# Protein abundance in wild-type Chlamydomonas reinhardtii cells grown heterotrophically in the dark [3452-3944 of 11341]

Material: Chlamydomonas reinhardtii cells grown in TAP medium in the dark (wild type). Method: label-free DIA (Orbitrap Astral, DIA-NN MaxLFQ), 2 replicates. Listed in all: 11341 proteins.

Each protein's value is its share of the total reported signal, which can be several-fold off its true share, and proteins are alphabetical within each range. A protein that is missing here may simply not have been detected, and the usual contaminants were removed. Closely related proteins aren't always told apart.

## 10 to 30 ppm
- CHLRE_01g000300v5, AB hydrolase-1 domain-containing protein
- CHLRE_01g005001v5, Uncharacterized protein
- CHLRE_01g005813v5, Uncharacterized protein
- CHLRE_01g007651v5, TRUD domain-containing protein
- CHLRE_01g007950v5, Cytochrome P450
- CHLRE_01g009300v5, WW domain-containing protein
- CHLRE_01g010450v5, WW domain-containing protein
- CHLRE_01g011750v5, Uncharacterized protein
- CHLRE_01g014650v5, Fe2OG dioxygenase domain-containing protein
- CHLRE_01g016150v5, ADP-ribosylglycohydrolase
- CHLRE_01g017900v5, Pyrrolo-quinoline quinone repeat domain-containing protein
- CHLRE_01g018000v5, DNA-directed RNA polymerase subunit
- CHLRE_01g018650v5, PHD-type domain-containing protein
- CHLRE_01g018950v5, Deoxyhypusine synthase
- CHLRE_01g019650v5, Uncharacterized protein
- CHLRE_01g021150v5, tRNA (uracil(54)-C(5))-methyltransferase
- CHLRE_01g023050v5, PUB domain-containing protein
- CHLRE_01g024950v5, Uncharacterized protein
- CHLRE_01g028101v5, Uncharacterized protein
- CHLRE_01g028450v5, Radical SAM core domain-containing protein
- CHLRE_01g028500v5, Uncharacterized protein
- CHLRE_01g028650v5, Aminoglycoside phosphotransferase domain-containing protein
- CHLRE_01g028900v5, Sulfotransferase
- CHLRE_01g030800v5, COP9 signalosome complex subunit 2
- CHLRE_01g036600v5, Exonuclease domain-containing protein
- CHLRE_01g036700v5, Protein kinase domain-containing protein
- CHLRE_01g037350v5, HotDog ACOT-type domain-containing protein
- CHLRE_01g042850v5, Cytochrome b5 heme-binding domain-containing protein
- CHLRE_01g042900v5, rRNA adenine N(6)-methyltransferase
- CHLRE_01g044650v5, SMP-LTD domain-containing protein
- CHLRE_01g044700v5, Glutathione S-transferase
- CHLRE_01g045700v5, Plant heme peroxidase family profile domain-containing protein
- CHLRE_01g045950v5, Uncharacterized protein
- CHLRE_01g048050v5, DNA/pantothenate metabolism flavoprotein C-terminal domain-containing protein
- CHLRE_01g052200v5, RRM domain-containing protein
- CHLRE_01g063267v5, Bystin
- CHLRE_01g069472v5, cysteine--tRNA ligase
- CHLRE_01g070202v5, Uncharacterized protein
- CHLRE_02g076100v5, GRIP domain-containing protein
- CHLRE_02g081400v5, Branched-chain-amino-acid aminotransferase
- CHLRE_02g085650v5, TatD related DNase
- CHLRE_02g087150v5, Uncharacterized protein
- CHLRE_02g088700v5, U1-type domain-containing protein
- CHLRE_02g088800v5, RRM domain-containing protein
- CHLRE_02g090050v5, Uncharacterized protein
- CHLRE_02g092050v5, Mitochondrial carrier protein
- CHLRE_02g092500v5, Upf1 domain-containing protein
- CHLRE_02g095070v5, Signal recognition particle 19 kDa protein
- CHLRE_02g095071v5, Uncharacterized protein
- CHLRE_02g095200v5, ABC transporter domain-containing protein
- CHLRE_02g099200v5, Symplekin
- CHLRE_02g102000v5, Uncharacterized protein
- CHLRE_02g102100v5, Methyltransferase domain-containing protein
- CHLRE_02g102350v5, Autophagy-related protein 3
- CHLRE_02g103150v5, Uncharacterized protein
- CHLRE_02g106150v5, Peptidyl-prolyl cis-trans isomerase
- CHLRE_02g106700v5, RAP domain-containing protein
- CHLRE_02g107050v5, AAA+ ATPase domain-containing protein
- CHLRE_02g108250v5, Selenoprotein O
- CHLRE_02g109550v5, Homoserine dehydrogenase
- CHLRE_02g113600v5, Protein kinase domain-containing protein
- CHLRE_02g114850v5, Amidase domain-containing protein
- CHLRE_02g116950v5, Histone deacetylase domain-containing protein
- CHLRE_02g117300v5, Large ribosomal subunit protein mL45
- CHLRE_02g117850v5, ubiquitinyl hydrolase 1
- CHLRE_02g117900v5, Uncharacterized protein
- CHLRE_02g118250v5, DM2 domain-containing protein
- CHLRE_02g118600v5, Uncharacterized protein
- CHLRE_02g119150v5, PH domain-containing protein
- CHLRE_02g119450v5, O-fucosyltransferase family protein
- CHLRE_02g141500v5, Uncharacterized protein
- CHLRE_02g141626v5, type I protein arginine methyltransferase
- CHLRE_02g143550v5, Uncharacterized protein
- CHLRE_02g144000v5, Pseudouridine-5'-phosphate glycosidase
- CHLRE_02g144500v5, K Homology domain-containing protein
- CHLRE_02g144850v5, Uncharacterized protein
- CHLRE_02g145850v5, Uncharacterized protein
- CHLRE_02g146050v5, Acetyl-CoA C-acetyltransferase
- CHLRE_02g146700v5, CHCH domain-containing protein
- CHLRE_02g146950v5, Lariat debranching enzyme C-terminal domain-containing protein
- CHLRE_02g147550v5, Myb-like domain-containing protein
- CHLRE_02g147850v5, Uncharacterized protein
- CHLRE_03g143947v5, SnoaL-like domain-containing protein
- CHLRE_03g145027v5, Uncharacterized protein
- CHLRE_03g145607v5, Trafficking protein particle complex subunit
- CHLRE_03g149500v5, Programmed cell death protein 2 C-terminal domain-containing protein
- CHLRE_03g150700v5, MYND-type domain-containing protein
- CHLRE_03g151250v5, Uncharacterized protein
- CHLRE_03g153750v5, SnoaL-like domain-containing protein
- CHLRE_03g156500v5, Uncharacterized protein
- CHLRE_03g160800v5, Uncharacterized protein
- CHLRE_03g161550v5, Uncharacterized protein
- CHLRE_03g162000v5, Sugar phosphate transporter domain-containing protein
- CHLRE_03g162050v5, Histone deacetylase domain-containing protein
- CHLRE_03g165350v5, Apple domain-containing protein
- CHLRE_03g167101v5, Uncharacterized protein
- CHLRE_03g167550v5, Centrosomal protein of 290kDa coiled-coil region domain-containing protein
- CHLRE_03g169300v5, ABC transporter domain-containing protein
- CHLRE_03g169700v5, CR004 protein
- CHLRE_03g171900v5, Flagellar associated protein
- CHLRE_03g174200v5, BTB domain-containing protein
- CHLRE_03g179100v5, UBX domain-containing protein
- CHLRE_03g180000v5, Uncharacterized protein
- CHLRE_03g180151v5, Uncharacterized protein
- CHLRE_03g182350v5, Uncharacterized protein
- CHLRE_03g184500v5, ARC6 IMS domain-containing protein
- CHLRE_03g187150v5, Uncharacterized protein
- CHLRE_03g188200v5, Ribosomal RNA-processing protein 42
- CHLRE_03g188550v5, ATP-dependent RNA helicase
- CHLRE_03g188650v5, Plastid lipid-associated protein/fibrillin conserved domain-containing protein
- CHLRE_03g189605v5, Uncharacterized protein
- CHLRE_03g189700v5, Transcriptional regulator
- CHLRE_03g191150v5, Uncharacterized protein
- CHLRE_03g191900v5, Ubiquitin-like domain-containing protein
- CHLRE_03g194450v5, Protein NEOXANTHIN-DEFICIENT 1
- CHLRE_03g196950v5, ADP-ribosylglycohydrolase
- CHLRE_03g197800v5, Dilute domain-containing protein
- CHLRE_03g197900v5, Ufm1-specific protease
- CHLRE_03g198000v5, PPM-type phosphatase domain-containing protein
- CHLRE_03g198100v5, t-SNARE coiled-coil homology domain-containing protein
- CHLRE_03g199950v5, Uncharacterized protein
- CHLRE_03g200000v5, EF-hand domain-containing protein
- CHLRE_03g200100v5, UBX domain-containing protein
- CHLRE_03g200350v5, Methyltransferase type 11 domain-containing protein
- CHLRE_03g200543v5, Mitochondrial carrier protein
- CHLRE_03g202850v5, Uncharacterized protein
- CHLRE_03g205550v5, Uncharacterized protein
- CHLRE_03g205750v5, C-CAP/cofactor C-like domain-containing protein
- CHLRE_03g206000v5, RWD domain-containing protein
- CHLRE_03g211745v5, Uncharacterized protein
- CHLRE_04g211850v5, Uncharacterized protein
- CHLRE_04g215250v5, Uncharacterized protein
- CHLRE_04g215650v5, Non-structural maintenance of chromosomes element 4
- CHLRE_04g217935v5, TOG domain-containing protein
- CHLRE_04g223800v5, 4a-hydroxytetrahydrobiopterin dehydratase
- CHLRE_05g232004v5, DRBM domain-containing protein
- CHLRE_05g234200v5, R3H domain-containing protein
- CHLRE_05g234300v5, PCI domain-containing protein
- CHLRE_05g234659v5, Large ribosomal subunit protein uL30m
- CHLRE_05g238500v5, Dual-specificity RNA methyltransferase RlmN N-terminal domain-containing protein
- CHLRE_05g241653v5, PHD-type domain-containing protein
- CHLRE_05g243450v5, Galactose oxidase-like Early set domain-containing protein
- CHLRE_05g244236v5, tRNA (adenine(58)-N(1))-methyltransferase
- CHLRE_05g244900v5, AI-2E family transporter
- CHLRE_05g247400v5, Rhodanese domain-containing protein
- CHLRE_06g249150v5, mitogen-activated protein kinase kinase
- CHLRE_06g251350v5, WD repeat-containing protein 54 beta-propeller domain-containing protein
- CHLRE_06g254500v5, Uncharacterized protein
- CHLRE_06g256750v5, Acyl-[acyl-carrier-protein] hydrolase
- CHLRE_06g258900v5, Uncharacterized protein
- CHLRE_06g259800v5, MI domain-containing protein
- CHLRE_06g260250v5, Uncharacterized protein
- CHLRE_06g261300v5, Mannose-P-dolichol utilization defect 1 protein
- CHLRE_06g261900v5, Uncharacterized protein
- CHLRE_06g265100v5, ABC transporter domain-containing protein
- CHLRE_06g267000v5, Formiminotransferase N-terminal subdomain domain-containing protein
- CHLRE_06g267850v5, Phospholipid scramblase
- CHLRE_06g268450v5, Uncharacterized protein
- CHLRE_06g271050v5, Inosine/uridine-preferring nucleoside hydrolase domain-containing protein
- CHLRE_06g271950v5, Uncharacterized protein
- CHLRE_06g274700v5, Ubiquitin thioesterase OTU
- CHLRE_06g275450v5, Protein kinase domain-containing protein
- CHLRE_06g277050v5, Protein SDA1
- CHLRE_06g278098v5, Uncharacterized protein
- CHLRE_06g278103v5, DOMON domain-containing protein
- CHLRE_06g278147v5, Uncharacterized protein
- CHLRE_06g278167v5, Uncharacterized protein
- CHLRE_06g278173v5, RAP domain-containing protein
- CHLRE_06g278183v5, Uncharacterized protein
- CHLRE_06g278251v5, Uncharacterized protein
- CHLRE_06g278264v5, Uncharacterized protein
- CHLRE_06g283350v5, Uncharacterized protein
- CHLRE_06g285850v5, Uncharacterized protein
- CHLRE_06g286850v5, NADAR domain-containing protein
- CHLRE_06g287250v5, Conserved oligomeric Golgi complex subunit 4
- CHLRE_06g288350v5, Transcription initiation factor IIF subunit alpha
- CHLRE_06g291650v5, Uncharacterized protein
- CHLRE_06g295500v5, SGNH hydrolase-type esterase domain-containing protein
- CHLRE_06g297400v5, Enoyl reductase (ER) domain-containing protein
- CHLRE_06g298300v5, PROP1-like PPR domain-containing protein
- CHLRE_06g298950v5, Queuosine 5'-phosphate N-glycosylase/hydrolase
- CHLRE_06g299050v5, Acyltransferase
- CHLRE_06g299150v5, Pherophorin domain-containing protein
- CHLRE_06g300650v5, Uncharacterized protein
- CHLRE_06g301100v5, Uncharacterized protein
- CHLRE_06g302800v5, non-specific serine/threonine protein kinase
- CHLRE_06g303650v5, SUI1 domain-containing protein
- CHLRE_06g304100v5, C-CAP/cofactor C-like domain-containing protein
- CHLRE_06g305200v5, C2H2-type domain-containing protein
- CHLRE_06g305600v5, Alcohol dehydrogenase-like N-terminal domain-containing protein
- CHLRE_06g306100v5, Uncharacterized protein
- CHLRE_06g306550v5, Uncharacterized protein
- CHLRE_06g306900v5, SRCR domain-containing protein
- CHLRE_06g306950v5, non-specific serine/threonine protein kinase
- CHLRE_06g307150v5, Beta-amylase
- CHLRE_06g307250v5, Uncharacterized protein
- CHLRE_06g307750v5, Uncharacterized protein
- CHLRE_06g308750v5, Uncharacterized protein
- CHLRE_06g309050v5, NOT2/NOT3/NOT5 C-terminal domain-containing protein
- CHLRE_06g309300v5, rRNA adenine N(6)-methyltransferase
- CHLRE_06g309900v5, Tyrosine-protein kinase ephrin type A/B receptor-like domain-containing protein
- CHLRE_06g311600v5, riboflavin kinase
- CHLRE_07g312750v5, Uncharacterized protein
- CHLRE_07g313500v5, Uncharacterized protein
- CHLRE_07g316850v5, DNA replication licensing factor MCM4
- CHLRE_07g319550v5, FIST C-domain domain-containing protein
- CHLRE_07g321850v5, Activator of Hsp90 ATPase AHSA1-like N-terminal domain-containing protein
- CHLRE_07g325722v5, DEK-C domain-containing protein
- CHLRE_07g326050v5, Kinesin motor domain-containing protein
- CHLRE_07g326100v5, Uncharacterized protein
- CHLRE_07g334200v5, RNA helicase
- CHLRE_07g336350v5, RRM domain-containing protein
- CHLRE_07g337100v5, Uncharacterized protein
- CHLRE_07g342352v5, Uncharacterized protein
- CHLRE_07g353700v5, Uncharacterized protein
- CHLRE_07g357900v5, Calnexin
- CHLRE_08g359100v5, Uncharacterized protein
- CHLRE_08g359450v5, Sulfotransferase
- CHLRE_08g360350v5, Arginine deiminase
- CHLRE_08g364300v5, VWFA domain-containing protein
- CHLRE_08g364400v5, AP2/ERF domain-containing protein
- CHLRE_08g366150v5, Uncharacterized protein
- CHLRE_08g367550v5, Uncharacterized protein
- CHLRE_08g369300v5, procollagen-proline 4-dioxygenase
- CHLRE_08g375084v5, PWI domain-containing protein
- CHLRE_08g377100v5, adenylate kinase
- CHLRE_08g377150v5, Uncharacterized protein
- CHLRE_08g377700v5, Lon N-terminal domain-containing protein
- CHLRE_08g379000v5, Uncharacterized protein
- CHLRE_08g383450v5, FIST domain-containing protein
- CHLRE_08g383550v5, U-box domain-containing protein
- CHLRE_08g384200v5, GB1/RHD3-type G domain-containing protein
- CHLRE_09g386113v5, Insulin-degrading enzyme
- CHLRE_09g387050v5, Carbohydrate kinase PfkB domain-containing protein
- CHLRE_09g387245v5, dolichyl-diphosphooligosaccharide--protein glycotransferase
- CHLRE_09g387250v5, Sulfotransferase
- CHLRE_09g387763v5, Glycerol-3-phosphate dehydrogenase [NAD(+)]
- CHLRE_09g388208v5, Pirin N-terminal domain-containing protein
- CHLRE_09g388550v5, Large ribosomal subunit protein bL21m
- CHLRE_09g389393v5, YchJ-like middle NTF2-like domain-containing protein
- CHLRE_09g389763v5, Hydroxyproline O-arabinosyltransferase-like domain-containing protein
- CHLRE_09g390319v5, SEC7 domain-containing protein
- CHLRE_09g390400v5, Uncharacterized protein
- CHLRE_09g390750v5, EGF-like domain-containing protein
- CHLRE_09g392750v5, Oxysterol binding protein
- CHLRE_09g394621v5, CBM20 domain-containing protein
- CHLRE_09g395362v5, Uncharacterized protein
- CHLRE_09g398104v5, 18S rRNA (Guanine-N(7))-methyltransferase
- CHLRE_09g398350v5, RING-type E3 ubiquitin transferase
- CHLRE_09g402750v5, Conserved oligomeric Golgi complex subunit 2
- CHLRE_09g402800v5, Uncharacterized protein
- CHLRE_09g403145v5, Uncharacterized protein
- CHLRE_09g404201v5, Pherophorin domain-containing protein
- CHLRE_09g407900v5, S-adenosylmethionine-dependent methyltransferase domain-containing protein
- CHLRE_09g408550v5, THIF-type NAD/FAD binding fold domain-containing protein
- CHLRE_09g409050v5, Ubiquitin thioesterase OTU
- CHLRE_09g409750v5, Vacuolar cation/proton exchanger
- CHLRE_09g409801v5, HD/PDEase domain-containing protein
- CHLRE_09g412300v5, Uncharacterized protein
- CHLRE_09g413750v5, 4-aminobutyrate aminotransferase
- CHLRE_09g414800v5, Carboxypeptidase
- CHLRE_09g415250v5, Nucleotide-diphospho-sugar transferase domain-containing protein
- CHLRE_09g416250v5, Myosin motor domain-containing protein
- CHLRE_09g416700v5, O-methyltransferase
- CHLRE_10g424250v5, Uncharacterized protein
- CHLRE_10g425800v5, Exonuclease domain-containing protein
- CHLRE_10g429850v5, DUF7781 domain-containing protein
- CHLRE_10g430000v5, Uncharacterized protein
- CHLRE_10g431550v5, Enoyl reductase (ER) domain-containing protein
- CHLRE_10g432000v5, DNA damage-binding protein 1
- CHLRE_10g433150v5, Uncharacterized protein
- CHLRE_10g434600v5, Ion transport domain-containing protein
- CHLRE_10g437050v5, ATP synthase mitochondrial F1 complex assembly factor 1
- CHLRE_10g437100v5, Protein HGH1 homolog
- CHLRE_10g440150v5, COX assembly mitochondrial protein
- CHLRE_10g441100v5, GPI transamidase component PIG-T
- CHLRE_10g441450v5, Kri1-like C-terminal domain-containing protein
- CHLRE_10g443300v5, non-specific serine/threonine protein kinase
- CHLRE_10g445750v5, Uncharacterized protein
- CHLRE_10g448950v5, Endonuclease/exonuclease/phosphatase domain-containing protein
- CHLRE_10g452500v5, NUC153 domain-containing protein
- CHLRE_10g453350v5, RING-type domain-containing protein
- CHLRE_10g463300v5, DUF7906 domain-containing protein
- CHLRE_10g464650v5, Uncharacterized protein
- CHLRE_10g465650v5, Nephrocystin 3-like N-terminal domain-containing protein
- CHLRE_10g466800v5, UspA domain-containing protein
- CHLRE_11g467582v5, Uncharacterized protein
- CHLRE_11g467597v5, ABC transporter domain-containing protein
- CHLRE_11g467622v5, NADP-dependent oxidoreductase domain-containing protein
- CHLRE_11g467754v5, Sugar phosphate transporter domain-containing protein
- CHLRE_11g467795v5, P-type Cu(+) transporter
- CHLRE_11g468356v5, NUA/TPR/MLP1-2-like domain-containing protein
- CHLRE_11g468400v5, Uncharacterized protein
- CHLRE_11g469350v5, Tubulin--tyrosine ligase-like protein 5
- CHLRE_11g469800v5, Uncharacterized protein
- CHLRE_11g477100v5, Uncharacterized protein
- CHLRE_11g477500v5, TMEM205-like domain-containing protein
- CHLRE_11g479850v5, Peptidyl-prolyl cis-trans isomerase
- CHLRE_11g480060v5, RNA exonuclease 4
- CHLRE_11g481600v5, Pherophorin domain-containing protein
- CHLRE_11g481900v5, CID domain-containing protein
- CHLRE_12g484500v5, Uncharacterized protein
- CHLRE_12g486550v5, Flagellar associated protein
- CHLRE_12g491250v5, HNH nuclease domain-containing protein
- CHLRE_12g493500v5, FAD dependent oxidoreductase domain-containing protein
- CHLRE_12g494900v5, Serine/threonine-protein phosphatase
- CHLRE_12g497700v5, NAD-dependent epimerase/dehydratase domain-containing protein
- CHLRE_12g502000v5, IQ motif and ubiquitin-like domain-containing protein
- CHLRE_12g502250v5, Plastid lipid-associated protein/fibrillin conserved domain-containing protein
- CHLRE_12g507700v5, THO complex subunit 2
- CHLRE_12g510000v5, Uncharacterized protein
- CHLRE_12g514950v5, SF4 helicase domain-containing protein
- CHLRE_12g516500v5, Cullin-4
- CHLRE_12g520250v5, Paf1 complex component
- CHLRE_12g521450v5, ATP-dependent Clp protease proteolytic subunit
- CHLRE_12g523750v5, Plastid lipid-associated protein/fibrillin conserved domain-containing protein
- CHLRE_12g524100v5, MIF4G domain-containing protein
- CHLRE_12g524450v5, Protein tyrosine phosphatase
- CHLRE_12g527150v5, DUF1963 domain-containing protein
- CHLRE_12g527200v5, Uncharacterized protein
- CHLRE_12g527300v5, AAA+ ATPase domain-containing protein
- CHLRE_12g527850v5, Uncharacterized protein
- CHLRE_12g530100v5, Acid phosphatase/vanadium-dependent haloperoxidase-related protein
- CHLRE_12g530850v5, Uncharacterized protein
- CHLRE_12g531800v5, Uncharacterized protein
- CHLRE_12g535350v5, Uncharacterized protein
- CHLRE_12g535650v5, Uncharacterized protein
- CHLRE_12g536000v5, Phospholipid-transporting ATPase
- CHLRE_12g538150v5, Chloride conductance regulatory protein ICln
- CHLRE_12g538950v5, DC-UbP/UBTD2 N-terminal domain-containing protein
- CHLRE_12g540051v5, Transmembrane protein 186
- CHLRE_12g541777v5, SET domain-containing protein
- CHLRE_12g545550v5, Uncharacterized protein
- CHLRE_12g546000v5, Large ribosomal subunit protein mL54
- CHLRE_12g547050v5, Uncharacterized protein
- CHLRE_12g548900v5, Uncharacterized protein
- CHLRE_12g552300v5, C-type lectin domain-containing protein
- CHLRE_12g552550v5, Uncharacterized protein
- CHLRE_12g554953v5, Electron transfer flavoprotein subunit beta
- CHLRE_12g557950v5, Uncharacterized protein
- CHLRE_12g558000v5, Uncharacterized protein
- CHLRE_12g559850v5, Uncharacterized protein
- CHLRE_12g559950v5, 2Fe-2S ferredoxin
- CHLRE_12g560450v5, Methyl-accepting transducer domain-containing protein
- CHLRE_12g560550v5, Methionyl-tRNA formyltransferase, mitochondrial
- CHLRE_12g561450v5, Uncharacterized protein
- CHLRE_13g563850v5, Mitochondrial ribonuclease P catalytic subunit
- CHLRE_13g564950v5, Elongation factor Tu, chloroplastic
- CHLRE_13g565250v5, UspA domain-containing protein
- CHLRE_13g566400v5, RAP domain-containing protein
- CHLRE_13g567650v5, Lysosomal Pro-X carboxypeptidase
- CHLRE_13g567750v5, Pre-mRNA-splicing factor 18
- CHLRE_13g569750v5, WW domain-containing protein
- CHLRE_13g570851v5, Uncharacterized protein
- CHLRE_13g571950v5, Caffeoyl-CoA O-methyltransferase
- CHLRE_13g573050v5, U3 small nucleolar RNA-associated protein 11
- CHLRE_13g574200v5, Poly(A) RNA polymerase mitochondrial-like central palm domain-containing protein
- CHLRE_13g575300v5, Protein kinase domain-containing protein
- CHLRE_13g575650v5, Protein kinase domain-containing protein
- CHLRE_13g575750v5, Metallo-beta-lactamase domain-containing protein
- CHLRE_13g580550v5, Uncharacterized protein
- CHLRE_13g583600v5, Uncharacterized protein
- CHLRE_13g584400v5, Cilia- and flagella-associated protein 58 central coiled coil domain-containing protein
- CHLRE_13g586000v5, AMP-dependent synthetase/ligase domain-containing protein
- CHLRE_13g586450v5, N-acetyltransferase domain-containing protein
- CHLRE_13g586550v5, Uncharacterized protein
- CHLRE_13g587600v5, Carbohydrate binding module family 25 domain-containing protein
- CHLRE_13g587750v5, Conserved oligomeric Golgi complex subunit 6
- CHLRE_13g604150v5, Uncharacterized protein
- CHLRE_13g607550v5, Uncharacterized protein
- CHLRE_14g611450v5, Plastid lipid-associated protein/fibrillin conserved domain-containing protein
- CHLRE_14g611700v5, LysM domain-containing protein
- CHLRE_14g612250v5, Uncharacterized protein
- CHLRE_14g612800v5, Uncharacterized protein
- CHLRE_14g613950v5, ABC transporter domain-containing protein
- CHLRE_14g614500v5, BTB domain-containing protein
- CHLRE_14g618400v5, ABC transporter domain-containing protein
- CHLRE_14g619350v5, ATPase
- CHLRE_14g626350v5, Uncharacterized protein
- CHLRE_14g630550v5, PDZ domain-containing protein
- CHLRE_14g631600v5, Pyrroline-5-carboxylate reductase catalytic N-terminal domain-containing protein
- CHLRE_14g632450v5, Kazal-like domain-containing protein
- CHLRE_15g635200v5, Mitochondrial fission 1 protein
- CHLRE_15g636896v5, DUS-like FMN-binding domain-containing protein
- CHLRE_16g648000v5, Uncharacterized protein
- CHLRE_16g648800v5, FHA domain-containing protein
- CHLRE_16g650700v5, Uncharacterized protein
- CHLRE_16g650800v5, Mitochondrial import inner membrane translocase subunit
- CHLRE_16g651000v5, Replication protein A subunit
- CHLRE_16g656300v5, Dihydrodipicolinate reductase N-terminal domain-containing protein
- CHLRE_16g657200v5, Glyoxal or galactose oxidase
- CHLRE_16g659600v5, CCAAT-binding factor domain-containing protein
- CHLRE_16g662150v5, CCB1
- CHLRE_16g662800v5, Uncharacterized protein
- CHLRE_16g663600v5, Major facilitator superfamily (MFS) profile domain-containing protein
- CHLRE_16g664050v5, VASt domain-containing protein
- CHLRE_16g667700v5, Nucleotide-diphospho-sugar transferase domain-containing protein
- CHLRE_16g668050v5, Peptidase A2 domain-containing protein
- CHLRE_16g671500v5, DUF6817 domain-containing protein
- CHLRE_16g672041v5, tRNA (guanine(37)-N1)-methyltransferase
- CHLRE_16g674400v5, Uncharacterized protein
- CHLRE_16g674600v5, Uncharacterized protein
- CHLRE_16g675749v5, Small ubiquitin-related modifier
- CHLRE_16g676350v5, AAA+ ATPase domain-containing protein
- CHLRE_16g676400v5, RNA helicase
- CHLRE_16g676600v5, Methylenetetrahydrofolate reductase (NAD(P)H)
- CHLRE_16g677250v5, Thioesterase domain-containing protein
- CHLRE_16g677600v5, S-adenosyl-L-methionine-dependent methyltransferase
- CHLRE_16g678400v5, Uncharacterized protein
- CHLRE_16g679300v5, Uncharacterized protein
- CHLRE_16g681126v5, Uncharacterized protein
- CHLRE_16g683450v5, glucose-1-phosphate adenylyltransferase
- CHLRE_16g683950v5, SRP54-type proteins GTP-binding domain-containing protein
- CHLRE_16g685200v5, RRM domain-containing protein
- CHLRE_16g685250v5, Peptidase S8/S53 domain-containing protein
- CHLRE_16g685350v5, Uncharacterized protein
- CHLRE_16g687294v5, Ferredoxin thioredoxin reductase alpha chain domain-containing protein
- CHLRE_16g687500v5, Uncharacterized protein
- CHLRE_16g687742v5, FAS1 domain-containing protein
- CHLRE_16g687950v5, Electron transfer flavoprotein subunit alpha
- CHLRE_16g689423v5, EamA domain-containing protein
- CHLRE_16g692050v5, Uncharacterized protein
- CHLRE_16g692228v5, Protein kinase domain-containing protein
- CHLRE_16g692400v5, Uncharacterized protein
- CHLRE_16g695300v5, THO complex subunit 1
- CHLRE_17g696700v5, Pherophorin domain-containing protein
- CHLRE_17g698200v5, U-box domain-containing protein
- CHLRE_17g699150v5, Uncharacterized protein
- CHLRE_17g699250v5, Uncharacterized protein
- CHLRE_17g699750v5, Pherophorin domain-containing protein
- CHLRE_17g699900v5, NADP-dependent oxidoreductase domain-containing protein
- CHLRE_17g700100v5, L-dopachrome isomerase
- CHLRE_17g700250v5, Uncharacterized protein
- CHLRE_17g700300v5, AAA+ ATPase domain-containing protein
- CHLRE_17g702250v5, Uncharacterized protein
- CHLRE_17g703850v5, Uncharacterized protein
- CHLRE_17g704901v5, Uncharacterized protein
- CHLRE_17g707650v5, Uncharacterized protein
- CHLRE_17g708350v5, Uncharacterized protein
- CHLRE_17g712400v5, Uncharacterized protein
- CHLRE_17g715300v5, Polycystin cation channel PKD1/PKD2 domain-containing protein
- CHLRE_17g718468v5, Peptidase M11 gametolysin domain-containing protein
- CHLRE_17g721850v5, Alpha-type protein kinase domain-containing protein
- CHLRE_17g721900v5, Conserved oligomeric Golgi complex subunit 5
- CHLRE_17g730000v5, Uncharacterized protein
- CHLRE_17g731150v5, GOLD domain-containing protein
- CHLRE_17g731250v5, Small ribosomal subunit protein uS15c
- CHLRE_17g731750v5, Cytochrome P450
- CHLRE_17g732350v5, Galactose oxidase-like Early set domain-containing protein
- CHLRE_17g733150v5, histidine kinase
- CHLRE_17g733650v5, Aminotransferase class I/classII large domain-containing protein
- CHLRE_17g734150v5, TIP41-like protein
- CHLRE_17g738350v5, Phospholipid/glycerol acyltransferase domain-containing protein
- CHLRE_17g742550v5, Uncharacterized protein
- CHLRE_17g744447v5, P-type ATPase A domain-containing protein
- CHLRE_18g749197v5, Uncharacterized protein
- CHLRE_24g755297v5, Small ribosomal subunit protein uS10 domain-containing protein
- CHLRE_26g756597v5, Uncharacterized protein
- CHLRE_36g759747v5, Uncharacterized protein
- CHLRE_50g761447v5, SAM-dependent MTase RsmB/NOP-type domain-containing protein
- CLPT3, ATP-dependent Clp protease ATP-binding subunit CLPT3, chloroplastic
- Cre01.g005450_4532.1.p
- Cre01.g049950_4532.1.p
- Cre02.g078600_4532.1.p
- Cre02.g089950_4532.1.p
- Cre02.g096300_4532.1.p
- Cre02.g110950_4532.1.p
- Cre03.g205900_4532.1.p
- Cre03.g800326_4532.1.p
- Cre05.g800511_4532.1.p
- Cre05.g800514_4532.1.p
- Cre08.g358538_4532.1.p
- Cre08.g383150_4532.1.p
- Cre09.g389089_4532.1.p
- Cre10.g452900_4532.1.p
- Cre10.g465250_4532.1.p
- Cre11.g801289_4532.1.p
- Cre12.g490700_4532.1.p
- Cre12.g494400_4532.1.p
- Cre12.g538750_4532.1.p
- Cre12.g801435_4532.1.p
- Cre15.g639400_4532.1.p
- Cre15.g801743_4532.1.p
- Cre16.g676150_4532.1.p
- Cre16.g683483_4532.1.p
- Cre16.g801906_4532.1.p
- Cre16.g801985_4532.1.p
- Cre17.g740950_4532.1.p
- Cre23.g802173_4532.1.p
- CreMt.g802338_4532.1.p
- DRC8, Dynein regulatory complex protein 8
- P29763, Large ribosomal subunit protein P1
- SULP1, Sulfate permease 1, chloroplastic